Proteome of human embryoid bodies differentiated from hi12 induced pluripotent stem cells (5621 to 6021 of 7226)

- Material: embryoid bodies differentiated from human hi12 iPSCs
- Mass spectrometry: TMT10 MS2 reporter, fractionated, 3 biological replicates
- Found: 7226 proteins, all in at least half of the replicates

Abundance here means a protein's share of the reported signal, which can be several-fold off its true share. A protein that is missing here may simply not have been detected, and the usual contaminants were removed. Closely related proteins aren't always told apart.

gene_name,accession,abundance (ppm)
FBXO45,P0C2W1,21
MPV17,P39210,21
SUMO3,P55854,21
CCDC186,Q7Z3E2,21
BAG4,O95429,21
LIX1L,Q8IVB5,21
MNT,Q99583,21
ALG6,Q9Y672,21
CDK14,O94921,21
CHDH,Q8NE62,21
PTEN,P60484,21
MGMT,P16455,21
TSEN2,Q8NCE0,21
PRKD1,Q15139,21
COLGALT2,Q8IYK4,21
FLYWCH2,Q96CP2,21
SLC35F6,Q8N357,21
SHKBP1,Q8TBC3,21
TTC13,Q8NBP0,21
FAM169A,Q9Y6X4,21
SFT2D2,O95562,21
SENP1,Q9P0U3,21
NT5C3B,Q969T7,21
TMEM33,P57088,21
RAVER2,Q9HCJ3,21
NRAS,P01111,21
ZMYM1,Q5SVZ6,21
PYROXD1,Q8WU10,21
CYFIP2,Q96F07,21
KIF16B,Q96L93,21
TMEM11,P17152,21
GFOD2,Q3B7J2,21
FZD1,Q9UP38,21
RELL1,Q8IUW5,21
ERI3,O43414,21
CLSPN,Q9HAW4,21
L3MBTL3,Q96JM7,21
MRTFA,Q969V6,21
TDP2,O95551,21
DENND2B,P78524,21
PIGK,Q92643,21
ANOS1,P23352,21
PRRX1,P54821,21
ZNF589,Q86UQ0,21
SLC12A9,Q9BXP2,20
JUNB,P17275,20
PPP2R5C,Q13362,20
VMA22,Q96NT0,20
PMF1,Q6P1K2,20
SLC17A5,Q9NRA2,20
ZNF33B/ZNF33A,Q06732,20
MTNAP1,Q9BSJ5,20
RASSF7,Q02833,20
RAB22A,Q9UL26,20
TPM1,H0YNC7,20
CEP57,Q86XR8,20
AUTS2,Q8WXX7,20
GPATCH11,Q8N954,20
SLC5A6,Q9Y289,20
CXorf38,Q8TB03,20
NPM3,O75607,20
POLR2I,P36954,20
GTPBP3,Q969Y2,20
TRERF1,Q96PN7,20
PELI1,Q96FA3,20
WWC3,Q9ULE0,20
TSPYL5,Q86VY4,20
GOSR2,O14653,20
ATG4B,Q9Y4P1,20
NINL,Q9Y2I6,20
MSRB3,Q8IXL7,20
AP1M2,Q9Y6Q5,20
NHEJ1,Q9H9Q4,20
LSM7,Q9UK45,20
CCNH,P51946,20
DLG3,Q92796,20
RTN3,O95197,20
PLSCR3,Q9NRY6,20
TRAPPC1,Q9Y5R8,20
TUBA1C,Q9BQE3,20
SP4,Q02446,20
TMED1,Q13445,20
RNF167,Q9H6Y7,20
HIRA,P54198,20
SIRT2,Q8IXJ6,20
AMBRA1,Q9C0C7,20
CEP170B,Q9Y4F5,20
POMT1,Q9Y6A1,20
BLTP3B,A0JNW5,20
ATXN1L,P0C7T5,20
TCP11L1,Q9NUJ3,20
DNAJC5,Q9H3Z4,20
PRAF2,O60831,20
PPCDC,Q96CD2,20
TAGLN3,Q9UI15,20
LRCH2,Q5VUJ6,20
ZFAND5,O76080,20
GHDC,Q8N2G8,20
ZNF260,Q3ZCT1,20
COX17,Q14061,20
CCNL2,Q96S94,20
CGAS,Q8N884,20
ZFYVE21,Q9BQ24,20
WWP1,Q9H0M0,20
ERI1,Q8IV48,20
C11orf96,Q7Z7L8,20
CYTH2,Q99418,20
DNAJC16,Q9Y2G8,20
NFU1,Q9UMS0,20
ZDHHC20,Q5W0Z9,20
EIF1AD,Q8N9N8,19
AGGF1,Q8N302,19
SMYD3,Q9H7B4,19
S100A16,Q96FQ6,19
RNF34,Q969K3,19
BLOC1S2,Q6QNY1,19
SPPL2A,Q8TCT8,19
PPM1E,Q8WY54,19
DCAF11,Q8TEB1,19
GAMT,Q14353,19
ZCRB1,Q8TBF4,19
YIF1B,Q5BJH7,19
CNNM3,Q8NE01,19
STX3,Q13277,19
CACNA2D2,Q9NY47,19
FCHSD1,Q86WN1,19
DTNBP1,Q96EV8,19
KGD4,P82909,19
STK11,Q15831,19
RNF41,Q9H4P4,19
CHD6,Q8TD26,19
PSMF1,Q92530,19
YAF2,Q8IY57,19
PRUNE2,Q8WUY3,19
MCCC1,Q96RQ3,19
STARD3,Q14849,19
SUV39H1,O43463,19
LXN,Q9BS40,19
COMMD8,Q9NX08,19
PIGA,P37287,19
HDAC3,O15379,19
FHIP2B,Q86V87,19
SELENOO,Q9BVL4,19
ZNF24,P17028,19
RMDN1,Q96DB5,19
FAR1,Q8WVX9,19
FAM83H,Q6ZRV2,19
TANGO6,Q9C0B7,19
POMT2,Q9UKY4,19
VAMP7,P51809,19
REST,Q13127,19
YIPF4,Q9BSR8,19
TIMM10B,Q9Y5J6,19
IDUA,P35475,19
METTL9,Q9H1A3,19
ING2,Q9H160,19
GALT,P07902,19
RMND1,Q9NWS8,19
UNC5B,Q8IZJ1,19
MGRN1,O60291,19
BST2,Q10589,19
PURA,Q00577,19
NENF,Q9UMX5,19
POLR3K,Q9Y2Y1,19
NRGN,Q92686,19
ATG13,O75143,19
TIMM8A,O60220,19
CCDC152,Q4G0S7,19
CHPF2,Q9P2E5,19
SF3B5,Q9BWJ5,19
SPRY4,Q9C004,19
RAB31,Q13636,19
DPH7,Q9BTV6,19
EFNB1,P98172,19
UBE2L6,O14933,19
ATP2A3,Q93084,19
OXNAD1,Q96HP4,19
ITGA4,P13612,19
EEPD1,Q7L9B9,19
SOX4,Q06945,19
CAPN15,O75808,19
RABIF,P47224,19
NAA30,Q147X3,19
LGALSL,Q3ZCW2,19
IQCB1,Q15051,19
MTSS2,Q765P7,19
C1D,Q13901,19
TNFAIP2,Q03169,19
KLC1,Q07866,19
FARP2,O94887,18
RNASEH2C,Q8TDP1,18
PALB2,Q86YC2,18
CTU1,Q7Z7A3,18
MARCHF7,Q9H992,18
CES2,O00748,18
TRMT11,Q7Z4G4,18
RAP1A,P62834,18
TRIM16,O95361,18
DVL1P1/DVL1,P54792,18
ATP2B3,Q16720,18
BAD,Q92934,18
MRPL54,Q6P161,18
COBLL1,Q53SF7,18
TNFRSF10D,Q9UBN6,18
MYO9A,B2RTY4,18
CYBC1,Q9BQA9,18
GLRX5,Q86SX6,18
CHST3,Q7LGC8,18
S100A3,P33764,18
WRAP53,Q9BUR4,18
RNF113A,O15541,18
CHUK,O15111,18
HOXB7,P09629,18
PARVB,Q9HBI1,18
TIMP2,P16035,18
THTPA,Q9BU02,18
RGS19/RGS17/RGS20,P49795,18
TYMP,P19971,18
TMEM192,Q8IY95,18
GPR107,Q5VW38,18
FBXW11,Q9UKB1,18
WDR13,Q9H1Z4,18
ATG14,Q6ZNE5,18
MARCHF6,O60337,18
MAPDA,Q6DHV7,18
NADSYN1,Q6IA69,18
APTX,Q7Z2E3,18
RECQL4,O94761,18
XPR1,Q9UBH6,18
ZNF574,Q6ZN55,18
RHBDF1,Q96CC6,18
CCDC32,Q9BV29,18
RIGI,O95786,18
SDC1,P18827,18
PIGT,Q969N2,18
DAB1,O75553,18
SLC9A1,P19634,18
TXNDC9,O14530,18
TRIM13,O60858,18
AP5M1,Q9H0R1,18
MOB3A,Q96BX8,18
SMURF2,Q9HAU4,18
SIX4,Q9UIU6,18
RNF141,Q8WVD5,18
TCF7L2,Q9NQB0,18
HIKESHI,Q53FT3,18
GFRA1,P56159,18
RABGGTB,P53611,18
MRPL14,Q6P1L8,18
VWA1,Q6PCB0,18
TPRKB,Q9Y3C4,18
KIAA0930,Q6ICG6,17
ZC3H8,Q8N5P1,17
NACAD,O15069,17
SARAF,Q96BY9,17
VGLL4,Q14135,17
MAP4K3,Q8IVH8,17
TBC1D23,Q9NUY8,17
COMTD1,Q86VU5,17
ATE1,O95260,17
A1BG,P04217,17
HYCC1,H7C0W7,17
RASSF3,Q86WH2,17
SGPP1,Q9BX95,17
SAR1B,Q9Y6B6,17
ELOVL5,Q9NYP7,17
IRF2BP2,Q7Z5L9,17
ANKRD40,Q6AI12,17
MMGT1,Q8N4V1,17
E2F5,Q15329,17
HMCES,Q96FZ2,17
PLEKHF1,Q96S99,17
IRS1,P35568,17
DCAKD,Q8WVC6,17
FAAP100,Q0VG06,17
RAD51AP1,Q96B01,17
ARRB2,P32121,17
CDH13,P55290,17
RAB33B,Q9H082,17
MAD2L1BP,Q15013,17
CCND2,P30279,17
STK35,Q8TDR2,17
GPD1L,Q8N335,17
ZBTB9,Q96C00,17
ZNF593,O00488,17
ATP8B1,O43520,17
DHDDS,Q86SQ9,17
ARHGAP42,A6NI28,17
BCL2L12,Q9HB09,17
CENPB,P07199,17
SLC44A1,Q8WWI5,17
TMEM237,Q96Q45,17
DIRAS1,O95057,17
F8A1,P23610,17
CLTCL1,P53675,17
KAZN,Q674X7,17
TMED8,Q6PL24,17
MAML1,Q92585,17
GAS6,Q14393,17
HERC5,Q9UII4,17
DNAJC30,Q96LL9,17
AKT3,Q9Y243,17
DNLZ,Q5SXM8,17
ARPC1B,O15143,17
CLEC11A,Q9Y240,17
ZNF808,Q8N4W9,17
DTX2,Q86UW9,17
TRAF3IP1,Q8TDR0,17
MEX3C,Q5U5Q3,17
TARBP1,Q13395,17
YPEL5,P62699,17
DYNLT1,P63172,17
MED7,O43513,17
PRSS12,P56730,17
SAC3D1,A6NKF1,17
ARK2N,Q96B23,17
DNPH1,O43598,17
RPUSD4,Q96CM3,17
RETREG2,Q8NC44,17
FBXO7,Q9Y3I1,17
DCAF15,Q66K64,17
DDX19B,Q9UMR2,17
ENPP1,P22413,17
PTS,Q03393,17
UNC13B,O14795,17
TPRN,Q4KMQ1,17
ZNF12,P17014,17
MOB2,Q70IA6,17
TLE4,Q04727,17
TSR2,Q969E8,17
SIRT6,Q8N6T7,17
TSPAN3,O60637,17
IRAK4,Q9NWZ3,17
PTPRS,Q13332,17
TMEM65,Q6PI78,17
FBXO38,Q6PIJ6,17
ZMYND11,Q15326,17
SYNJ1,O43426,17
GPCPD1,Q9NPB8,16
WDR76,Q9H967,16
RDH13,Q8NBN7,16
DENND1A,Q8TEH3,16
BACC1,Q8IXM2,16
CHKB,Q9Y259,16
BLOC1S6,Q9UL45,16
PEX13,Q92968,16
TVP23B/TVP23C,Q9NYZ1,16
TRDMT1,O14717,16
PARL,Q9H300,16
IPO13,O94829,16
PUDP,Q08623,16
BRD9,Q9H8M2,16
CD40,P25942,16
WASHC2A,Q641Q2,16
CSPP1,Q1MSJ5,16
DSE,Q9UL01,16
MYADM,Q96S97,16
CYBA,P13498,16
CHST10,O43529,16
PCBP3,P57721,16
UBQLN2,Q9UHD9,16
UBE2F,Q969M7,16
KBTBD7,Q8WVZ9,16
STON2,Q8WXE9,16
PIGS,Q96S52,16
ALKBH2,Q6NS38,16
RASSF2,P50749,16
PLD1,Q13393,16
GPR89B/GPR89A,P0CG08,16
APBB1,O00213,16
LRRC8C,Q8TDW0,16
ATAT1,Q5SQI0,16
EIF4E3,Q8N5X7,16
HAUS8,Q9BT25,16
PPP2R5A,Q15172,16
CMIP,Q8IY22,16
DCLK1,O15075,16
SLC16A10,Q8TF71,16
PLXND1,Q9Y4D7,16
EVL,Q9UI08,16
EMC6,Q9BV81,16
SEPTIN5,Q99719,16
CAMKMT,Q7Z624,16
PLEKHB2,Q96CS7,16
GEN1,Q17RS7,16
MFHAS1,Q9Y4C4,16
RASGRP2,Q7LDG7,16
GTF3C6,Q969F1,16
CUEDC1,Q9NWM3,16
PRTFDC1,Q9NRG1,16
FBN3,Q75N90,16
AHCYL2,Q96HN2,16
ZNF93,P35789,16
IFIT5,Q13325,16
TNFRSF19,Q9NS68,16
PEX3,P56589,16
STIM1,Q13586,16
TMEM41B,Q5BJD5,16
TLE5,Q08117,16
SRGAP3,O43295,16
MVK,Q03426,16